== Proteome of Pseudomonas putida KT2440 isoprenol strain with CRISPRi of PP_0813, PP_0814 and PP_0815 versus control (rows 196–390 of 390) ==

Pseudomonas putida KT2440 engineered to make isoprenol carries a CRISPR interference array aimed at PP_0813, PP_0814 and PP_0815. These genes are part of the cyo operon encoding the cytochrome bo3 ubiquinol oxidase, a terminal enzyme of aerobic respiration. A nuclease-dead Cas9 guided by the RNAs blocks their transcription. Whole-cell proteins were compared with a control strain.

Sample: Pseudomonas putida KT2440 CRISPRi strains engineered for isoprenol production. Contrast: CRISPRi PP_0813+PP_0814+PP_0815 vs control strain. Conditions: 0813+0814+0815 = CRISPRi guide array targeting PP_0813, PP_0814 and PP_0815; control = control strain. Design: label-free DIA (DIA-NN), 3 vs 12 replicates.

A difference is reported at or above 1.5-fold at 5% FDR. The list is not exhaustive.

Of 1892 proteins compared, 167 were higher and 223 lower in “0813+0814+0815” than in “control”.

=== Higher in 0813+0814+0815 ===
  ohr – Organic hydroperoxide resistance protein — 2.1-fold, 3/3 agree
  cc – Cytochrome c4 — 2-fold, 3/3 agree
  frmA – alcohol dehydrogenase — 2-fold, 3/3 agree
  PP_3139 – Glycosyl transferase, group 1 family protein — 2-fold, 3/3 agree
  ppc – Phosphoenolpyruvate carboxylase — 1.9-fold, 3/3 agree
  PP_2396 – DUF4174 domain-containing protein — 1.9-fold, 3/3 agree
  PP_0202 – CBS domain-containing protein — 1.9-fold, 3/3 agree
  bioD – ATP-dependent dethiobiotin synthetase BioD — 1.9-fold, 3/3 agree
  PP_5737 – Uncharacterized protein — 1.9-fold, 3/3 agree
  eutC – Ethanolamine ammonia-lyase small subunit — 1.9-fold, 3/3 agree
  PP_4704 – DUF748 domain-containing protein — 1.8-fold, 3/3 agree
  PP_4867 – Branched-chain amino acid ABC transporter, periplasmic amino acid-binding protein (BraC-like) — 1.8-fold, 3/3 agree
  galE – UDP-glucose 4-epimerase — 1.8-fold, 3/3 agree
  PP_5156 – DUF4399 domain-containing protein — 1.8-fold, 3/3 agree
  gacS – histidine kinase — 1.8-fold, 3/3 agree
  eutB – Ethanolamine ammonia-lyase large subunit — 1.8-fold, 3/3 agree
  bfr-II – Bacterioferritin — 1.8-fold, 3/3 agree
  ptxB – Phosphonate transport system-binding protein — 1.8-fold, 3/3 agree
  PP_3135 – Glycosyl transferase — 1.8-fold, 3/3 agree
  arcA – Arginine deiminase — 1.8-fold, 3/3 agree
  proC – Pyrroline-5-carboxylate reductase — 1.8-fold, 3/3 agree
  PP_4315 – Enzyme — 1.8-fold, 3/3 agree
  PP_2105 – DUF883 domain-containing protein — 1.8-fold, 3/3 agree
  fdoG – Formate dehydrogenase-O major subunit — 1.8-fold, 3/3 agree
  moeB – Molybdopterin-synthase adenylyltransferase — 1.8-fold, 3/3 agree
  arcC – Carbamate kinase — 1.8-fold, 3/3 agree
  PP_2084 – Putative 4-hydroxy-4-methyl-2-oxoglutarate aldolase — 1.8-fold, 3/3 agree
  PP_3611 – Uncharacterized protein — 1.8-fold, 3/3 agree
  PP_3382 – Gluconate 2-dehydrogenase cytochrome c subunit — 1.8-fold, 3/3 agree
  cbcX – Choline / betaine / carnitine ABC transporter-substrate binding protein — 1.8-fold, 3/3 agree
  PP_4949 – Peptidase, TldD/PmbA family — 1.7-fold, 3/3 agree
  PP_2305 – PNPLA domain-containing protein — 1.7-fold, 3/3 agree
  PP_5395 – N(4)-bis(aminopropyl)spermidine synthase C-terminal domain-containing protein — 1.7-fold, 3/3 agree
  yhdW – Amino-acid ABC transporter-binding protein YhdW — 1.7-fold, 3/3 agree
  PP_3128 – Exopolysaccharide biosynthesis/transport protein — 1.7-fold, 3/3 agree
  mscL – Large-conductance mechanosensitive channel — 1.7-fold, 3/3 agree
  PP_3904 – Transcriptional regulator — 1.7-fold, 3/3 agree
  petB – Cytochrome b — 1.7-fold, 3/3 agree
  PP_2942 – Response regulator — 1.7-fold, 3/3 agree
  PP_1499 – Flavohemoglobin expression-modulating QEGLA motif protein — 1.7-fold, 3/3 agree
  artJ – L-arginine ABC transporter-periplasmic binding subunit — 1.7-fold, 3/3 agree
  urtE – Urea ABC transporter, ATP-binding protein — 1.7-fold, 3/3 agree
  codA – Cytosine deaminase / isoguanine deaminase — 1.7-fold, 3/3 agree
  PP_3145 – DUF3313 domain-containing protein — 1.7-fold, 3/3 agree
  PP_1475 – CAIB/BAIF family protein — 1.7-fold, 3/3 agree
  PP_2307 – CHAD domain-containing protein — 1.7-fold, 3/3 agree
  PP_5426 – Uncharacterized protein — 1.7-fold, 3/3 agree
  PP_0287 – AsmA domain-containing protein — 1.7-fold, 3/3 agree
  paxB – Toxin secretion ATP-binding protein — 1.6-fold, 3/3 agree
  spuD – Spermidine/putrescine ABC transporter-periplasmic subunit — 1.6-fold, 3/3 agree
  algR – Positive alginate biosynthesis regulatory protein — 1.6-fold, 3/3 agree
  PP_2528 – O-acetylhomoserine (Thiol)-lyase — 1.6-fold, 3/3 agree
  PP_0763 – Medium-chain-fatty-acid CoA ligase — 1.6-fold, 3/3 agree
  PP_1230 – DUF945 domain-containing protein — 1.6-fold, 3/3 agree
  pip – Proline iminopeptidase — 1.6-fold, 3/3 agree
  arcB – Ornithine carbamoyltransferase, catabolic — 1.6-fold, 3/3 agree
  PP_1633 – Quorum-sensing-regulated virulence factor — 1.6-fold, 3/3 agree
  allA – Ureidoglycolate lyase — 1.6-fold, 3/3 agree
  PP_5007 – Polyhydroxyalkanoate granule-associated protein GA2 — 1.6-fold, 3/3 agree
  PP_1392 – NAD-binding protein — 1.6-fold, 3/3 agree
  gcd – Quinoprotein glucose dehydrogenase — 1.6-fold, 3/3 agree
  PP_4448 – Helicase HerA central domain-containing protein — 1.6-fold, 3/3 agree
  urtA – Urea ABC transporter, periplasmic protein — 1.6-fold, 3/3 agree
  PP_2292 – Apea-like HEPN domain-containing protein — 1.6-fold, 3/3 agree
  tolC – Agglutination protein — 1.6-fold, 3/3 agree
  apaH – Bis(5'-nucleosyl)-tetraphosphatase, symmetrical — 1.6-fold, 3/3 agree
  htpX – Protease HtpX — 1.6-fold, 3/3 agree
  mcpS – Methyl-accepting chemotaxis protein McpS — 1.5-fold, 3/3 agree
  yihS – Aldose-ketose isomerase — 1.5-fold, 3/3 agree
  PP_0550 – NAD(P)-binding domain-containing protein — 1.5-fold, 3/3 agree
  PP_3496 – Endoribonuclease L-PSP — 1.5-fold, 3/3 agree
  PP_1726 – ABC transporter, periplasmic binding protein — 1.5-fold, 3/3 agree
  acnA-I – Aconitate hydratase — 1.5-fold, 3/3 agree
  PP_5345 – Acetyltransferase, GNAT family — 1.5-fold, 3/3 agree
  ppnP – Pyrimidine/purine nucleoside phosphorylase — 1.5-fold, 3/3 agree
  sbp-I – Sulfate ABC transporter — 1.5-fold, 3/3 agree
  regA – Photosynthetic apparatus regulatory protein RegA — 1.5-fold, 3/3 agree
  rhlB – ATP-dependent RNA helicase RhlB — 1.5-fold, 3/3 agree

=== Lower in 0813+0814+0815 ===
  rpmB – Large ribosomal subunit protein bL28 — 2-fold, 3/3 agree
  acsA1 – Acetyl-coenzyme A synthetase 1 — 2-fold, 3/3 agree
  rplB – Large ribosomal subunit protein uL2 — 2-fold, 3/3 agree
  rplI – Large ribosomal subunit protein bL9 — 1.9-fold, 3/3 agree
  rplA – Large ribosomal subunit protein uL1 — 1.9-fold, 3/3 agree
  rpmD – Large ribosomal subunit protein uL30 — 1.9-fold, 3/3 agree
  rhlE – ATP-dependent RNA helicase RhlE — 1.9-fold, 3/3 agree
  rbfA – Ribosome-binding factor A — 1.9-fold, 3/3 agree
  trpD – Anthranilate phosphoribosyltransferase — 1.9-fold, 3/3 agree
  rplP – Large ribosomal subunit protein uL16 — 1.9-fold, 3/3 agree
  rluB – Pseudouridine synthase — 1.9-fold, 3/3 agree
  nuoE – NADH-quinone oxidoreductase subunit E — 1.9-fold, 3/3 agree
  rplQ – Large ribosomal subunit protein bL17 — 1.9-fold, 3/3 agree
  PP_1789 – Hydrolase, haloacid dehalogenase-like family — 1.9-fold, 3/3 agree
  rplL – Large ribosomal subunit protein bL12 — 1.9-fold, 3/3 agree
  rplC – Large ribosomal subunit protein uL3 — 1.9-fold, 3/3 agree
  rplU – Large ribosomal subunit protein bL21 — 1.9-fold, 3/3 agree
  PP_1134 – FAD-dependent protein C-terminal domain-containing protein — 1.9-fold, 3/3 agree
  rplO – Large ribosomal subunit protein uL15 — 1.9-fold, 3/3 agree
  PP_1503 – DUF4398 domain-containing protein — 1.9-fold, 3/3 agree
  prpF – Aconitate isomerase — 1.9-fold, 3/3 agree
  iscA – Iron-binding protein IscA — 1.9-fold, 3/3 agree
  rpsB – Small ribosomal subunit protein uS2 — 1.9-fold, 3/3 agree
  recG – ATP-dependent DNA helicase RecG — 1.9-fold, 3/3 agree
  rpsN – Small ribosomal subunit protein uS14 — 1.8-fold, 3/3 agree
  rpsA – 30S ribosomal protein S1 — 1.8-fold, 3/3 agree
  sucA – oxoglutarate dehydrogenase (succinyl-transferring) — 1.8-fold, 3/3 agree
  rpsQ – Small ribosomal subunit protein uS17 — 1.8-fold, 3/3 agree
  rplT – Large ribosomal subunit protein bL20 — 1.8-fold, 3/3 agree
  rpsK – Small ribosomal subunit protein uS11 — 1.8-fold, 3/3 agree
  rpsJ – Small ribosomal subunit protein uS10 — 1.8-fold, 3/3 agree
  cynT – Carbonic anhydrase — 1.8-fold, 3/3 agree
  gcvH1 – Glycine cleavage system H protein 1 — 1.8-fold, 3/3 agree
  oprH – Outer membrane protein H1 — 1.8-fold, 3/3 agree
  rplE – Large ribosomal subunit protein uL5 — 1.8-fold, 3/3 agree
  rpsE – Small ribosomal subunit protein uS5 — 1.8-fold, 3/3 agree
  rpsG – Small ribosomal subunit protein uS7 — 1.8-fold, 3/3 agree
  rpsP – Small ribosomal subunit protein bS16 — 1.8-fold, 3/3 agree
  PP_1142 – DUF2288 domain-containing protein — 1.8-fold, 3/3 agree
  rpsT – Small ribosomal subunit protein bS20 — 1.8-fold, 3/3 agree
  rpsU – Small ribosomal subunit protein bS21 — 1.8-fold, 3/3 agree
  rpmA – Large ribosomal subunit protein bL27 — 1.8-fold, 3/3 agree
  rpsR – Small ribosomal subunit protein bS18 — 1.8-fold, 3/3 agree
  PP_4345 – Transcriptional regulator, GntR family — 1.8-fold, 3/3 agree
  gtsB – Mannose/glucose ABC transporter, permease protein — 1.8-fold, 3/3 agree
  gltB – L-glutamate synthase(NADPH) alpha subunit — 1.8-fold, 3/3 agree
  clpA – ATP-dependent serine protease — 1.8-fold, 3/3 agree
  ispB – Octaprenyl diphosphate synthase — 1.8-fold, 3/3 agree
  ilvC – Ketol-acid reductoisomerase (NADP(+)) — 1.8-fold, 3/3 agree
  rplN – Large ribosomal subunit protein uL14 — 1.8-fold, 3/3 agree
  tsf – Elongation factor Ts — 1.8-fold, 3/3 agree
  PP_2928 – Saccharopine dehydrogenase — 1.8-fold, 3/3 agree
  ybeZ – PhoH-like protein — 1.8-fold, 3/3 agree
  phoQ – histidine kinase — 1.8-fold, 3/3 agree
  gapA – Glyceraldehyde-3-phosphate dehydrogenase — 1.8-fold, 3/3 agree
  rpsF – Small ribosomal subunit protein bS6 — 1.7-fold, 3/3 agree
  PP_2128 – CheV-like chemotaxis protein — 1.7-fold, 3/3 agree
  rpmG – Large ribosomal subunit protein bL33 — 1.7-fold, 3/3 agree
  rplJ – Large ribosomal subunit protein uL10 — 1.7-fold, 3/3 agree
  recN – DNA repair protein RecN — 1.7-fold, 3/3 agree
  fpr-I – ferredoxin--NADP(+) reductase — 1.7-fold, 3/3 agree
  rpmC – Large ribosomal subunit protein uL29 — 1.7-fold, 3/3 agree
  rplM – Large ribosomal subunit protein uL13 — 1.7-fold, 3/3 agree
  pyrF – Orotidine 5'-phosphate decarboxylase — 1.7-fold, 3/3 agree
  gntT – D-gluconate transporter — 1.7-fold, 3/3 agree
  PP_1359 – Membrane protein FxsA — 1.7-fold, 3/3 agree
  iscU – Iron-sulfur cluster assembly scaffold protein IscU — 1.7-fold, 3/3 agree
  rpmI – Large ribosomal subunit protein bL35 — 1.7-fold, 3/3 agree
  tpiA – Triosephosphate isomerase — 1.7-fold, 3/3 agree
  sspA – Stringent starvation protein A — 1.7-fold, 3/3 agree
  plpB – NLPA lipoprotein — 1.7-fold, 3/3 agree
  pycB – Pyruvate carboxylase subunit B — 1.7-fold, 3/3 agree
  prmC – Release factor glutamine methyltransferase — 1.7-fold, 3/3 agree
  fklB-I – Peptidyl-prolyl cis-trans isomerase — 1.7-fold, 3/3 agree
  pyrH – Uridylate kinase — 1.7-fold, 3/3 agree
  prpB – 2-methylisocitrate lyase — 1.7-fold, 3/3 agree
  acnA-II – aconitate hydratase — 1.7-fold, 3/3 agree
  PP_3492 – Short-chain acyl-CoA dehydrogenase — 1.7-fold, 3/3 agree
  trpC – Indole-3-glycerol phosphate synthase — 1.7-fold, 3/3 agree
  ilvI – Acetolactate synthase — 1.7-fold, 3/3 agree
  trpE – Anthranilate synthase component 1 — 1.7-fold, 3/3 agree
  rpsM – Small ribosomal subunit protein uS13 — 1.7-fold, 3/3 agree
  obg – GTPase Obg — 1.6-fold, 3/3 agree
  PP_4364 – Anti-sigma F factor antagonist — 1.6-fold, 3/3 agree
  sucB – Dihydrolipoyllysine-residue succinyltransferase component of 2-oxoglutarate dehydrogenase complex — 1.6-fold, 3/3 agree
  nuoA – NADH-quinone oxidoreductase subunit A — 1.6-fold, 3/3 agree
  queA – S-adenosylmethionine:tRNA ribosyltransferase-isomerase — 1.6-fold, 3/3 agree
  spuB – Glutamylpolyamine synthetase — 1.6-fold, 3/3 agree
  glpK – Glycerol kinase — 1.6-fold, 3/3 agree
  tig – Trigger factor — 1.6-fold, 3/3 agree
  ccoN-II – cytochrome-c oxidase — 1.6-fold, 3/3 agree
  rpsS – Small ribosomal subunit protein uS19 — 1.6-fold, 3/3 agree
  nrdA – Ribonucleoside-diphosphate reductase — 1.6-fold, 3/3 agree
  aotP – Arginine/ornithine transport ATP-binding protein AotP — 1.6-fold, 3/3 agree
  gcvT-I – aminomethyltransferase — 1.6-fold, 3/3 agree
  parB – Probable chromosome-partitioning protein ParB — 1.6-fold, 3/3 agree
  lon-II – Lon protease — 1.6-fold, 3/3 agree
  rpoS – RNA polymerase sigma factor RpoS — 1.6-fold, 3/3 agree
  tyrS – Tyrosine--tRNA ligase — 1.6-fold, 3/3 agree
  lpdG – Dihydrolipoyl dehydrogenase — 1.6-fold, 3/3 agree
  rpsO – Small ribosomal subunit protein uS15 — 1.6-fold, 3/3 agree
  PP_1352 – Nucleotide-binding protein PP_1352 — 1.6-fold, 3/3 agree
  PP_5279 – (S)-ureidoglycine aminohydrolase cupin domain-containing protein — 1.6-fold, 3/3 agree
  dbpA – ATP-dependent RNA helicase, specific for 23S rRNA — 1.6-fold, 3/3 agree
  prfB – Peptide chain release factor 2 — 1.6-fold, 3/3 agree
  nspC – Carboxynorspermidine/carboxyspermidine decarboxylase — 1.6-fold, 3/3 agree
  yidC – Membrane protein insertase YidC — 1.6-fold, 3/3 agree
  PP_1658 – Nucleoprotein/polynucleotide-associated enzyme — 1.6-fold, 3/3 agree
  pycA – Pyruvate carboxylase subunit A — 1.5-fold, 3/3 agree
  ppa – Inorganic pyrophosphatase — 1.5-fold, 3/3 agree
  purB – Adenylosuccinate lyase — 1.5-fold, 3/3 agree
  mupP – N-acetylmuramic acid 6-phosphate phosphatase — 1.5-fold, 3/3 agree
  nadA – Quinolinate synthase — 1.5-fold, 3/3 agree
  ttgB – Probable efflux pump membrane transporter TtgB — 1.5-fold, 3/3 agree
  PP_0017 – Transcriptional regulator — 1.5-fold, 3/3 agree
  rpsL – Small ribosomal subunit protein uS12 — 1.5-fold, 3/3 agree
  xpt – Xanthine phosphoribosyltransferase — 1.5-fold, 3/3 agree